# yhdN – Aldo-keto reductase YhdN in Bacillus subtilis

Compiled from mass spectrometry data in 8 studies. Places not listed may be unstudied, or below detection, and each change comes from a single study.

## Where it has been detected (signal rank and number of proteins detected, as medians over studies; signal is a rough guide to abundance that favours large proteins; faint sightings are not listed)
spores and germinating cells: no. 420 of 1500 (1 study)
pellicle biofilm: no. 640 of 2500 (1 study)
cultured cells: no. 770 of 1600 (4 studies, 620 to 870)
spores: no. 800 of 1300 (1 study)

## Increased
75 g/L surfactin (10 min) vs untreated — Bacillus subtilis strain 168 (KM0) cells grown in mineral salt medium — 2.1x (n=3)
3% ethanol (60 min) vs untreated — Bacillus subtilis PY79 wild-type cells — 46x (n=3)
3% ethanol (60 min) vs untreated, in stressosome deletion strain — Bacillus subtilis PY79 cells with clean deletion of rsbRA-rsbS and all other stressosome components — quantified only in Deletion ethanol (n=3)
3% ethanol (60 min) vs untreated, in rsbRA/rsbS stop-codon strain — Bacillus subtilis PY79 cells with stop codons in rsbRA and rsbS and deletion of other stressosome components — quantified only in Stop ethanol (n=3)
15 min at 54 °C vs before heat shock, wild type — Bacillus subtilis cultures grown in LB medium at 37 °C — 3.8x (n=3)
30 min at 54 °C vs before heat shock, wild type — Bacillus subtilis cultures grown in LB medium at 37 °C — 4.2x (n=3)
60 min at 54 °C vs before heat shock, wild type — Bacillus subtilis cultures grown in LB medium at 37 °C — 2.5x (n=3)
15 min at 54 °C vs before heat shock, ymcA deletion — Bacillus subtilis cultures grown in LB medium at 37 °C — 6.4x (n=3); this study has 2 more such comparisons
transition phase vs late exponential phase, wild type — Bacillus subtilis 168 cells grown in LB — 3.4x (n=4)
transition phase vs late exponential phase, ymcA deletion — Bacillus subtilis 168 cells grown in LB — 1.8x (n=4)
transition phase vs late exponential phase, (p)ppGpp0 mutant — Bacillus subtilis 168 cells grown in LB — 1.7x (n=4)
transition phase vs late exponential phase, (p)ppGpp0 ymcA double mutant — Bacillus subtilis 168 cells grown in LB — 2x (n=4)

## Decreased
ymcA deletion vs (p)ppGpp0 parent, late exponential phase — Bacillus subtilis 168 cells grown in LB — 2.2x (n=4)
20 h vs 8 h of biofilm growth — pellicle biofilm of Bacillus subtilis NCIB 3610 — 4.3x (n=3)
32 h vs 8 h of biofilm growth — pellicle biofilm of Bacillus subtilis NCIB 3610 — 2.8x (n=3)